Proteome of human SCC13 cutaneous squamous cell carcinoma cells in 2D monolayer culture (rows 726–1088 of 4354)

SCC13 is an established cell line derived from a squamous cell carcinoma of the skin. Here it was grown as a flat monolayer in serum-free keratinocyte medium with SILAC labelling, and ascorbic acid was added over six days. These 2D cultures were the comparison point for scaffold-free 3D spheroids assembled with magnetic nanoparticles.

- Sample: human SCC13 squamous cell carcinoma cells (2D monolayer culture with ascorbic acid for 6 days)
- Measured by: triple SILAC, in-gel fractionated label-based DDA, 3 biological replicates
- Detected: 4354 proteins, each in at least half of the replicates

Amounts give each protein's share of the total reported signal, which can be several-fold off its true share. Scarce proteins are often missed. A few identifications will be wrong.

Rank,Gene,Accession,Name,Share (%)
726,TOR1AIP1,Q5JTV8,Torsin-1A-interacting protein 1,0.023
727,SBDS,Q9Y3A5,Ribosome maturation protein SBDS,0.023
728,SRRM2,Q9UQ35,Serine/arginine repetitive matrix protein 2,0.023
729,ETFB,P38117,Electron transfer flavoprotein subunit beta,0.023
730,AIFM1,O95831,"Apoptosis-inducing factor 1, mitochondrial",0.023
731,ADNP,Q9H2P0,Activity-dependent neuroprotector homeobox protein,0.023
732,ITGA6,P23229,Integrin alpha-6,0.023
733,BAG6,P46379,Large proline-rich protein BAG6,0.023
734,RPL29,P47914,Large ribosomal subunit protein eL29,0.023
735,PARK7,Q99497,Parkinson disease protein 7,0.023
736,RPA1,P27694,Replication protein A 70 kDa DNA-binding subunit,0.023
737,GBE1,Q04446,"1,4-alpha-glucan-branching enzyme",0.023
738,GNB1,P62873,Guanine nucleotide-binding protein G(I)/G(S)/G(T) subunit beta-1,0.023
739,PGM2,Q96G03,Phosphopentomutase,0.023
740,ASCC3,Q8N3C0,Activating signal cointegrator 1 complex subunit 3,0.023
741,HK2,P52789,Hexokinase-2,0.023
742,SUCLG2,Q96I99,"Succinate--CoA ligase [GDP-forming] subunit beta, mitochondrial",0.023
743,CLTB,P09497,Clathrin light chain B,0.023
744,SCARB2,Q14108,Lysosome membrane protein 2,0.023
745,ACBD3,Q9H3P7,Golgi resident protein GCP60,0.023
746,PSMA3,P25788,Proteasome subunit alpha type-3,0.023
747,EFEMP1,Q12805,EGF-containing fibulin-like extracellular matrix protein 1,0.023
748,PPP3CA,Q08209,Protein phosphatase 3 catalytic subunit alpha,0.023
749,DCTN2,Q13561,Dynactin subunit 2,0.022
750,TWF1,Q12792,Twinfilin-1,0.022
751,PFKL,P17858,"ATP-dependent 6-phosphofructokinase, liver type",0.022
752,DHX16,O60231,Pre-mRNA-splicing factor ATP-dependent RNA helicase DHX16,0.022
753,CARS1,P49589,"Cysteine--tRNA ligase, cytoplasmic",0.022
754,TARDBP,Q13148,TAR DNA-binding protein 43,0.022
755,SEC23IP,Q9Y6Y8,SEC23-interacting protein,0.022
756,AGRN,O00468,Agrin,0.022
757,GSTP1,P09211,Glutathione S-transferase P,0.022
758,ADK,P55263,Adenosine kinase,0.022
759,RANBP1,P43487,Ran-specific GTPase-activating protein,0.022
760,MSH2,P43246,DNA mismatch repair protein Msh2,0.022
761,GLOD4,Q9HC38,Glyoxalase domain-containing protein 4,0.022
762,ACADVL,P49748,"Very long-chain specific acyl-CoA dehydrogenase, mitochondrial",0.022
763,DNAJB1,P25685,DnaJ homolog subfamily B member 1,0.022
764,ELAC2,Q9BQ52,Zinc phosphodiesterase ELAC protein 2,0.022
765,BPNT1,O95861,"3'(2'),5'-bisphosphate nucleotidase 1",0.022
766,UAP1,Q16222,UDP-N-acetylhexosamine pyrophosphorylase,0.022
767,ACTR1A,P61163,Alpha-centractin,0.022
768,CYFIP1,Q7L576,Cytoplasmic FMR1-interacting protein 1,0.022
769,EIF3A,Q14152,Eukaryotic translation initiation factor 3 subunit A,0.022
770,DECR1,Q16698,"2,4-dienoyl-CoA reductase [(3E)-enoyl-CoA-producing], mitochondrial",0.022
771,LRBA,P50851,Lipopolysaccharide-responsive and beige-like anchor protein,0.022
772,ISG15,P05161,Ubiquitin-like protein ISG15,0.022
773,AP2M1,Q96CW1,AP-2 complex subunit mu,0.021
774,MAP1B,P46821,Microtubule-associated protein 1B,0.021
775,ERP44,Q9BS26,Endoplasmic reticulum resident protein 44,0.021
776,CNN3,Q15417,Calponin-3,0.021
777,GNL3,Q9BVP2,Guanine nucleotide-binding protein-like 3,0.021
778,TFG,Q92734,Protein TFG,0.021
779,NAP1L1,P55209,Nucleosome assembly protein 1-like 1,0.021
780,PALLD,Q8WX93,Palladin,0.021
781,TIPRL,O75663,TIP41-like protein,0.021
782,ANKHD1,Q8IWZ3,Ankyrin repeat and KH domain-containing protein 1,0.021
783,NUP155,O75694,Nuclear pore complex protein Nup155,0.021
784,PRPF19,Q9UMS4,Pre-mRNA-processing factor 19,0.021
785,TFRC,P02786,Transferrin receptor protein 1,0.021
786,NARS1,O43776,"Asparagine--tRNA ligase, cytoplasmic",0.021
787,MAPK1,P28482,Mitogen-activated protein kinase 1,0.021
788,RBM4,Q9BWF3,RNA-binding protein 4,0.021
789,TNC,P24821,Tenascin,0.021
790,PTK2,Q05397,Focal adhesion kinase 1,0.021
791,GAPVD1,Q14C86,GTPase-activating protein and VPS9 domain-containing protein 1,0.021
792,MDC1,Q14676,Mediator of DNA damage checkpoint protein 1,0.021
793,GATAD2B,Q8WXI9,Transcriptional repressor p66-beta,0.021
794,PGAM5,Q96HS1,"Serine/threonine-protein phosphatase PGAM5, mitochondrial",0.02
795,SUPT6H,Q7KZ85,Transcription elongation factor SPT6,0.02
796,LRP1,Q07954,Prolow-density lipoprotein receptor-related protein 1,0.02
797,PDHB,P11177,"Pyruvate dehydrogenase E1 component subunit beta, mitochondrial",0.02
798,L1CAM,P32004,Neural cell adhesion molecule L1,0.02
799,PDS5A,Q29RF7,Sister chromatid cohesion protein PDS5 homolog A,0.02
800,SQOR,Q9Y6N5,"Sulfide:quinone oxidoreductase, mitochondrial",0.02
801,PSPC1,Q8WXF1,Paraspeckle component 1,0.02
802,DDX19A,Q9NUU7,ATP-dependent RNA helicase DDX19A,0.02
803,TBL1XR1,Q9BZK7,F-box-like/WD repeat-containing protein TBL1XR1,0.02
804,H4C1,P62805,Histone H4,0.02
805,CPSF6,Q16630,Cleavage and polyadenylation specificity factor subunit 6,0.02
806,PITPNB,P48739,Phosphatidylinositol transfer protein beta isoform,0.02
807,HARS1,P12081,"Histidine--tRNA ligase, cytoplasmic",0.02
808,PPP1R18,Q6NYC8,Phostensin,0.02
809,COPS4,Q9BT78,COP9 signalosome complex subunit 4,0.02
810,CBR3,O75828,Carbonyl reductase [NADPH] 3,0.02
811,RBM10,P98175,RNA-binding protein 10,0.02
812,ERP29,P30040,Endoplasmic reticulum resident protein 29,0.02
813,VDAC3,Q9Y277,Non-selective voltage-gated ion channel VDAC3,0.02
814,FHOD1,Q9Y613,FH1/FH2 domain-containing protein 1,0.02
815,YBX3,P16989,Y-box-binding protein 3,0.02
816,AHCTF1,Q8WYP5,Protein ELYS,0.02
817,IDE,P14735,Insulin-degrading enzyme,0.02
818,FERMT2,Q96AC1,Fermitin family homolog 2,0.02
819,GSS,P48637,Glutathione synthetase,0.02
820,PFAS,O15067,Phosphoribosylformylglycinamidine synthase,0.02
821,AP1B1,Q10567,AP-1 complex subunit beta-1,0.02
822,FUBP3,Q96I24,Far upstream element-binding protein 3,0.02
823,ARHGEF2,Q92974,Rho guanine nucleotide exchange factor 2,0.02
824,APOE,P02649,Apolipoprotein E,0.019
825,SEC24B,O95487,Protein transport protein Sec24B,0.019
826,RPS6KA1,Q15418,Ribosomal protein S6 kinase alpha-1,0.019
827,SEC23B,Q15437,Protein transport protein Sec23B,0.019
828,DLAT,P10515,"Dihydrolipoyllysine-residue acetyltransferase component of pyruvate dehydrogenase complex, mitochondrial",0.019
829,DRG1,Q9Y295,Developmentally-regulated GTP-binding protein 1,0.019
830,NUFIP2,Q7Z417,FMR1-interacting protein NUFIP2,0.019
831,GATAD2A,Q86YP4,Transcriptional repressor p66-alpha,0.019
832,CDC5L,Q99459,Cell division cycle 5-like protein,0.019
833,PSMC4,P43686,26S proteasome regulatory subunit 6B,0.019
834,IGF2BP3,O00425,Insulin-like growth factor 2 mRNA-binding protein 3,0.019
835,PABPN1,Q86U42,Polyadenylate-binding protein 2,0.019
836,PTPN23,Q9H3S7,Tyrosine-protein phosphatase non-receptor type 23,0.019
837,TUBA1C,Q9BQE3,Tubulin alpha-1C chain,0.019
838,SLC25A1,P53007,"Tricarboxylate transport protein, mitochondrial",0.019
839,SMARCA4,P51532,SWI/SNF-related matrix-associated actin-dependent regulator of chromatin subfamily A member 4,0.019
840,PPP1R10,Q96QC0,Serine/threonine-protein phosphatase 1 regulatory subunit 10,0.019
841,ITCH,Q96J02,E3 ubiquitin-protein ligase Itchy homolog,0.019
842,KIF23,Q02241,Kinesin-like protein KIF23,0.019
843,HEXIM1,O94992,Protein HEXIM1,0.019
844,SMCHD1,A6NHR9,Structural maintenance of chromosomes flexible hinge domain-containing protein 1,0.019
845,IGF2BP2,Q9Y6M1,Insulin-like growth factor 2 mRNA-binding protein 2,0.019
846,SUCLG1,P53597,"Succinate--CoA ligase [ADP/GDP-forming] subunit alpha, mitochondrial",0.018
847,OSBP,P22059,Oxysterol-binding protein 1,0.018
848,THOP1,P52888,Thimet oligopeptidase,0.018
849,DDX18,Q9NVP1,ATP-dependent RNA helicase DDX18,0.018
850,NUMA1,Q14980,Nuclear mitotic apparatus protein 1,0.018
851,KRT9,P35527,"Keratin, type I cytoskeletal 9",0.018
852,CLIC3,O95833,Chloride intracellular channel protein 3,0.018
853,CUL3,Q13618,Cullin-3,0.018
854,RBM12,Q9NTZ6,RNA-binding protein 12,0.018
855,SRP54,P61011,Signal recognition particle subunit SRP54,0.018
856,SP100,P23497,Nuclear autoantigen Sp-100,0.018
857,ZNF598,Q86UK7,E3 ubiquitin-protein ligase ZNF598,0.018
858,NSF,P46459,Vesicle-fusing ATPase,0.018
859,ACTR10,Q9NZ32,Actin-related protein 10,0.018
860,CALU,O43852,Calumenin,0.018
861,DDX27,Q96GQ7,Probable ATP-dependent RNA helicase DDX27,0.018
862,AIMP1,Q12904,Aminoacyl tRNA synthase complex-interacting multifunctional protein 1,0.018
863,DKC1,O60832,H/ACA ribonucleoprotein complex subunit DKC1,0.018
864,SMARCC1,Q92922,SWI/SNF complex subunit SMARCC1,0.018
865,PSMA5,P28066,Proteasome subunit alpha type-5,0.018
866,KRT2,P35908,"Keratin, type II cytoskeletal 2 epidermal",0.018
867,KPNA2,P52292,Importin subunit alpha-1,0.018
868,P3H1,Q32P28,Prolyl 3-hydroxylase 1,0.018
869,RBM28,Q9NW13,RNA-binding protein 28,0.018
870,ERLIN2,O94905,Erlin-2,0.018
871,STAT3,P40763,Signal transducer and activator of transcription 3,0.018
872,AK2,P54819,"Adenylate kinase 2, mitochondrial",0.018
873,ACO1,P21399,Cytoplasmic aconitate hydratase,0.018
874,ZC3H11A,O75152,Zinc finger CCCH domain-containing protein 11A,0.018
875,ALDH16A1,Q8IZ83,Aldehyde dehydrogenase family 16 member A1,0.018
876,CAPNS1,P04632,Calpain small subunit 1,0.017
877,AP2A2,O94973,AP-2 complex subunit alpha-2,0.017
878,SCRN1,Q12765,Secernin-1,0.017
879,CC2D1A,Q6P1N0,Coiled-coil and C2 domain-containing protein 1A,0.017
880,PPP2CA,P67775,Serine/threonine-protein phosphatase 2A catalytic subunit alpha isoform,0.017
881,NCKAP1,Q9Y2A7,Nck-associated protein 1,0.017
882,HBS1L,Q9Y450,HBS1-like protein,0.017
883,OPA1,O60313,"Dynamin-like GTPase OPA1, mitochondrial",0.017
884,POLD1,P28340,DNA polymerase delta catalytic subunit,0.017
885,CAMK2D,Q13557,Calcium/calmodulin-dependent protein kinase type II subunit delta,0.017
886,SNX1,Q13596,Sorting nexin-1,0.017
887,TBCD,Q9BTW9,Tubulin-specific chaperone D,0.017
888,XPO5,Q9HAV4,Exportin-5,0.017
889,CCDC124,Q96CT7,Coiled-coil domain-containing protein 124,0.017
890,ARFGAP2,Q8N6H7,ADP-ribosylation factor GTPase-activating protein 2,0.017
891,RPS9,P46781,Small ribosomal subunit protein uS4,0.017
892,PSMD5,Q16401,26S proteasome non-ATPase regulatory subunit 5,0.017
893,ELP1,O95163,Elongator complex protein 1,0.017
894,CPSF7,Q8N684,Cleavage and polyadenylation specificity factor subunit 7,0.017
895,KRT10,P13645,"Keratin, type I cytoskeletal 10",0.017
896,TBCB,Q99426,Tubulin-folding cofactor B,0.017
897,GSTO1,P78417,Glutathione S-transferase omega-1,0.017
898,PTPN1,P18031,Tyrosine-protein phosphatase non-receptor type 1,0.017
899,ACTL6A,O96019,Actin-like protein 6A,0.017
900,CUL1,Q13616,Cullin-1,0.017
901,KDM1A,O60341,Lysine-specific histone demethylase 1A,0.016
902,SRSF9,Q13242,Serine/arginine-rich splicing factor 9,0.016
903,PNPT1,Q8TCS8,"Polyribonucleotide nucleotidyltransferase 1, mitochondrial",0.016
904,ZNF207,O43670,BUB3-interacting and GLEBS motif-containing protein ZNF207,0.016
905,HADH,Q16836,"Hydroxyacyl-coenzyme A dehydrogenase, mitochondrial",0.016
906,POLR2A,P24928,DNA-directed RNA polymerase II subunit RPB1,0.016
907,EIF2AK2,P19525,"Interferon-induced, double-stranded RNA-activated protein kinase",0.016
908,MYO1D,O94832,Unconventional myosin-Id,0.016
909,SEC13,P55735,Protein SEC13 homolog,0.016
910,AKR1A1,P14550,Aldo-keto reductase family 1 member A1,0.016
911,MACF1,Q9UPN3,"Microtubule-actin cross-linking factor 1, isoforms 1/2/3/4/5",0.016
912,RPL10A,P62906,Large ribosomal subunit protein uL1,0.016
913,EHD1,Q9H4M9,EH domain-containing protein 1,0.016
914,PHGDH,O43175,D-3-phosphoglycerate dehydrogenase,0.016
915,RO60,P10155,RNA-binding protein RO60,0.016
916,PPA2,Q9H2U2,"Inorganic pyrophosphatase 2, mitochondrial",0.016
917,PLOD1,Q02809,"Procollagen-lysine,2-oxoglutarate 5-dioxygenase 1",0.016
918,SQSTM1,Q13501,Sequestosome-1,0.016
919,UBR5,O95071,E3 ubiquitin-protein ligase UBR5,0.016
920,MPRIP,Q6WCQ1,Myosin phosphatase Rho-interacting protein,0.016
921,MOGS,Q13724,Mannosyl-oligosaccharide glucosidase,0.016
922,RAB7A,P51149,Ras-related protein Rab-7a,0.016
923,APMAP,Q9HDC9,Adipocyte plasma membrane-associated protein,0.016
924,PTPN12,Q05209,Tyrosine-protein phosphatase non-receptor type 12,0.016
925,MAGEA4,P43358,Melanoma-associated antigen 4,0.016
926,PICALM,Q13492,Phosphatidylinositol-binding clathrin assembly protein,0.016
927,ANPEP,P15144,Aminopeptidase N,0.016
928,SORD,Q00796,Sorbitol dehydrogenase,0.016
929,SMU1,Q2TAY7,WD40 repeat-containing protein SMU1,0.016
930,PELP1,Q8IZL8,"Proline-, glutamic acid- and leucine-rich protein 1",0.016
931,SIN3A,Q96ST3,Paired amphipathic helix protein Sin3a,0.016
932,EIF4G3,O43432,Eukaryotic translation initiation factor 4 gamma 3,0.016
933,NAPA,P54920,Alpha-soluble NSF attachment protein,0.016
934,C1QBP,Q07021,"Complement component 1 Q subcomponent-binding protein, mitochondrial",0.016
935,VCPIP1,Q96JH7,Deubiquitinating protein VCPIP1,0.016
936,NEK9,Q8TD19,Serine/threonine-protein kinase Nek9,0.016
937,DDX24,Q9GZR7,ATP-dependent RNA helicase DDX24,0.015
938,PDHA1,P08559,"Pyruvate dehydrogenase E1 component subunit alpha, somatic form, mitochondrial",0.015
939,RAB11B/RAB11A,Q15907,Ras-related protein Rab-11B,0.015
940,EPS15,P42566,Epidermal growth factor receptor substrate 15,0.015
941,SMC3,Q9UQE7,Structural maintenance of chromosomes protein 3,0.015
942,TOMM34,Q15785,Mitochondrial import receptor subunit TOM34,0.015
943,PTK7,Q13308,Inactive tyrosine-protein kinase 7,0.015
944,HLA-A,P04439,"HLA class I histocompatibility antigen, A alpha chain",0.015
945,CDH1,P12830,Cadherin-1,0.015
946,BOP1,Q14137,Ribosome biogenesis protein BOP1,0.015
947,CDV3,Q9UKY7,Protein CDV3 homolog,0.015
948,EMC1,Q8N766,ER membrane protein complex subunit 1,0.015
949,PPP4R1,Q8TF05,Serine/threonine-protein phosphatase 4 regulatory subunit 1,0.015
950,KIF2C,Q99661,Kinesin-like protein KIF2C,0.015
951,ZNF326,Q5BKZ1,DBIRD complex subunit ZNF326,0.015
952,BAZ1B,Q9UIG0,Tyrosine-protein kinase BAZ1B,0.015
953,MTHFD1L,Q6UB35,"Monofunctional C1-tetrahydrofolate synthase, mitochondrial",0.015
954,EIF3M,Q7L2H7,Eukaryotic translation initiation factor 3 subunit M,0.015
955,TBL2,Q9Y4P3,Transducin beta-like protein 2,0.015
956,PPP1CB,P62140,Serine/threonine-protein phosphatase PP1-beta catalytic subunit,0.015
957,AFG3L2,Q9Y4W6,Mitochondrial inner membrane m-AAA protease component AFG3L2,0.015
958,BAZ2A,Q9UIF9,Bromodomain adjacent to zinc finger domain protein 2A,0.015
959,OXCT1,P55809,"Succinyl-CoA:3-ketoacid coenzyme A transferase 1, mitochondrial",0.015
960,METAP1,P53582,Methionine aminopeptidase 1,0.015
961,RBBP7,Q16576,Histone-binding protein RBBP7,0.015
962,CDC73,Q6P1J9,Parafibromin,0.015
963,TGM2,P21980,Protein-glutamine gamma-glutamyltransferase 2,0.015
964,DIDO1,Q9BTC0,Death-inducer obliterator 1,0.015
965,POLR1A,O95602,DNA-directed RNA polymerase I subunit RPA1,0.015
966,PSMB7,Q99436,Proteasome subunit beta type-7,0.015
967,RPL17,P18621,Large ribosomal subunit protein uL22,0.015
968,RANBP3,Q9H6Z4,Ran-binding protein 3,0.015
969,MAVS,Q7Z434,Mitochondrial antiviral-signaling protein,0.015
970,ADSL,P30566,Adenylosuccinate lyase,0.015
971,SEC24D,O94855,Protein transport protein Sec24D,0.015
972,CHMP4B,Q9H444,Charged multivesicular body protein 4b,0.015
973,GPHN,Q9NQX3,Gephyrin,0.015
974,CTBP1,Q13363,C-terminal-binding protein 1,0.015
975,SKIC2,Q15477,Superkiller complex protein 2,0.015
976,PQBP1,O60828,Polyglutamine-binding protein 1,0.015
977,G3BP2,Q9UN86,Ras GTPase-activating protein-binding protein 2,0.015
978,PARP14,Q460N5,Protein mono-ADP-ribosyltransferase PARP14,0.015
979,PALM2AKAP2,Q9Y2D5,PALM2-AKAP2 fusion protein,0.015
980,ARHGAP1,Q07960,Rho GTPase-activating protein 1,0.015
981,GNAI2,P04899,Guanine nucleotide-binding protein G(i) subunit alpha-2,0.014
982,ITGA3,P26006,Integrin alpha-3,0.014
983,KRT7,P08729,"Keratin, type II cytoskeletal 7",0.014
984,PCYOX1,Q9UHG3,Prenylcysteine oxidase 1,0.014
985,PES1,O00541,Pescadillo homolog,0.014
986,GFM1,Q96RP9,"Elongation factor G, mitochondrial",0.014
987,RUFY1,Q96T51,RUN and FYVE domain-containing protein 1,0.014
988,GMPR2,Q9P2T1,GMP reductase 2,0.014
989,TPR,P12270,Nucleoprotein TPR,0.014
990,MCMBP,Q9BTE3,Mini-chromosome maintenance complex-binding protein,0.014
991,TWF2,Q6IBS0,Twinfilin-2,0.014
992,LYAR,Q9NX58,Cell growth-regulating nucleolar protein,0.014
993,HNRNPAB,Q99729,Heterogeneous nuclear ribonucleoprotein A/B,0.014
994,BAG3,O95817,BAG family molecular chaperone regulator 3,0.014
995,NLN,Q9BYT8,"Neurolysin, mitochondrial",0.014
996,GOLGA2,Q08379,Golgin subfamily A member 2,0.014
997,RABGAP1,Q9Y3P9,Rab GTPase-activating protein 1,0.014
998,SDCBP,O00560,Syntenin-1,0.014
999,NOL6,Q9H6R4,Nucleolar protein 6,0.014
1000,OGT,O15294,UDP-N-acetylglucosamine--peptide N-acetylglucosaminyltransferase 110 kDa subunit,0.014
1001,PREP,P48147,Prolyl endopeptidase,0.014
1002,WASHC2A,Q641Q2,WASH complex subunit 2A,0.014
1003,WDR44,Q5JSH3,WD repeat-containing protein 44,0.014
1004,AHCYL1,O43865,S-adenosylhomocysteine hydrolase-like protein 1,0.014
1005,RELA,Q04206,Transcription factor p65,0.014
1006,PGP,A6NDG6,Glycerol-3-phosphate phosphatase,0.014
1007,EHD2,Q9NZN4,EH domain-containing protein 2,0.014
1008,HMGB2,P26583,High mobility group protein B2,0.014
1009,GDA,Q9Y2T3,Guanine deaminase,0.014
1010,PLXNB2,O15031,Plexin-B2,0.014
1011,PRPF4,O43172,U4/U6 small nuclear ribonucleoprotein Prp4,0.014
1012,CTBP2,P56545,C-terminal-binding protein 2,0.014
1013,STT3A,P46977,Dolichyl-diphosphooligosaccharide--protein glycosyltransferase subunit STT3A,0.014
1014,ATXN2,Q99700,Ataxin-2,0.014
1015,EXOSC10,Q01780,Exosome complex component 10,0.014
1016,BSG,P35613,Basigin,0.014
1017,CPPED1,Q9BRF8,Serine/threonine-protein phosphatase CPPED1,0.014
1018,AGPS,O00116,"Alkyldihydroxyacetonephosphate synthase, peroxisomal",0.014
1019,PKP2,Q99959,Plakophilin-2,0.014
1020,GDI1,P31150,Rab GDP dissociation inhibitor alpha,0.014
1021,SNRNP70,P08621,U1 small nuclear ribonucleoprotein 70 kDa,0.014
1022,HNRNPA0,Q13151,Heterogeneous nuclear ribonucleoprotein A0,0.014
1023,SNRPA1,P09661,U2 small nuclear ribonucleoprotein A',0.014
1024,P4HA1,P13674,Prolyl 4-hydroxylase subunit alpha-1,0.014
1025,HGS,O14964,Hepatocyte growth factor-regulated tyrosine kinase substrate,0.014
1026,METAP2,P50579,Methionine aminopeptidase 2,0.014
1027,RPL23A,P62750,Large ribosomal subunit protein uL23,0.014
1028,LDLR,P01130,Low-density lipoprotein receptor,0.014
1029,SDC1,P18827,Syndecan-1,0.013
1030,COL6A2,P12110,Collagen alpha-2(VI) chain,0.013
1031,PRPS1,P60891,Ribose-phosphate pyrophosphokinase 1,0.013
1032,NEMF,O60524,Ribosome quality control complex subunit NEMF,0.013
1033,CLTA,P09496,Clathrin light chain A,0.013
1034,LMAN1,P49257,Protein ERGIC-53,0.013
1035,ADAMTS1,Q9UHI8,A disintegrin and metalloproteinase with thrombospondin motifs 1,0.013
1036,CCDC47,Q96A33,PAT complex subunit CCDC47,0.013
1037,PSMD6,Q15008,26S proteasome non-ATPase regulatory subunit 6,0.013
1038,SRM,P19623,Spermidine synthase,0.013
1039,REPS1,Q96D71,RalBP1-associated Eps domain-containing protein 1,0.013
1040,BZW2,Q9Y6E2,eIF5-mimic protein 1,0.013
1041,WDR77,Q9BQA1,Methylosome protein WDR77,0.013
1042,CLIC4,Q9Y696,Chloride intracellular channel protein 4,0.013
1043,TMOD3,Q9NYL9,Tropomodulin-3,0.013
1044,CD109,Q6YHK3,CD109 antigen,0.013
1045,MYLK,Q15746,"Myosin light chain kinase, smooth muscle",0.013
1046,TBL3,Q12788,Transducin beta-like protein 3,0.013
1047,EMD,P50402,Emerin,0.013
1048,NUCB1,Q02818,Nucleobindin-1,0.013
1049,CREBBP,Q92793,CREB-binding protein,0.013
1050,DOCK7,Q96N67,Dedicator of cytokinesis protein 7,0.013
1051,PSMD14,O00487,26S proteasome non-ATPase regulatory subunit 14,0.013
1052,USP47,Q96K76,Ubiquitin carboxyl-terminal hydrolase 47,0.013
1053,MIA3,Q5JRA6,Transport and Golgi organization protein 1 homolog,0.013
1054,DNAJC13,O75165,DnaJ homolog subfamily C member 13,0.013
1055,PLCG1,P19174,"1-phosphatidylinositol 4,5-bisphosphate phosphodiesterase gamma-1",0.013
1056,PRPF3,O43395,U4/U6 small nuclear ribonucleoprotein Prp3,0.013
1057,UBQLN4,Q9NRR5,Ubiquilin-4,0.013
1058,POLDIP3,Q9BY77,Polymerase delta-interacting protein 3,0.013
1059,COASY,Q13057,Bifunctional coenzyme A synthase,0.013
1060,SAFB2,Q14151,Scaffold attachment factor B2,0.013
1061,PLOD3,O60568,Multifunctional procollagen lysine hydroxylase and glycosyltransferase LH3,0.013
1062,RPS7,P62081,Small ribosomal subunit protein eS7,0.013
1063,PUS7,Q96PZ0,Pseudouridylate synthase 7 homolog,0.013
1064,RNF40,O75150,E3 ubiquitin-protein ligase BRE1B,0.013
1065,ZC3H15,Q8WU90,Zinc finger CCCH domain-containing protein 15,0.013
1066,ESRP1,Q6NXG1,Epithelial splicing regulatory protein 1,0.013
1067,DNAJC3,Q13217,DnaJ homolog subfamily C member 3,0.013
1068,SNX6,Q9UNH7,Sorting nexin-6,0.013
1069,CRYZ,Q08257,Quinone oxidoreductase,0.013
1070,EHBP1L1,Q8N3D4,EH domain-binding protein 1-like protein 1,0.013
1071,TXNRD1,Q16881,"Thioredoxin reductase 1, cytoplasmic",0.013
1072,FKBP9,O95302,Peptidyl-prolyl cis-trans isomerase FKBP9,0.013
1073,GFUS,Q13630,GDP-L-fucose synthase,0.013
1074,GLG1,Q92896,Golgi apparatus protein 1,0.013
1075,CEP170B,Q9Y4F5,Centrosomal protein of 170 kDa protein B,0.013
1076,DDOST,P39656,Dolichyl-diphosphooligosaccharide--protein glycosyltransferase 48 kDa subunit,0.013
1077,WDR36,Q8NI36,WD repeat-containing protein 36,0.013
1078,PSMD7,P51665,26S proteasome non-ATPase regulatory subunit 7,0.013
1079,ATP13A1,Q9HD20,Endoplasmic reticulum transmembrane helix translocase,0.012
1080,AP1G1,O43747,AP-1 complex subunit gamma-1,0.012
1081,NUDCD1,Q96RS6,NudC domain-containing protein 1,0.012
1082,SYNE1,Q8NF91,Nesprin-1,0.012
1083,NMT1,P30419,Glycylpeptide N-tetradecanoyltransferase 1,0.012
1084,YTHDF2,Q9Y5A9,YTH domain-containing family protein 2,0.012
1085,RPRD2,Q5VT52,Regulation of nuclear pre-mRNA domain-containing protein 2,0.012
1086,ATP2B4,P23634,Plasma membrane calcium-transporting ATPase 4,0.012
1087,ECHS1,P30084,"Enoyl-CoA hydratase, mitochondrial",0.012
1088,ANKFY1,Q9P2R3,Rabankyrin-5,0.012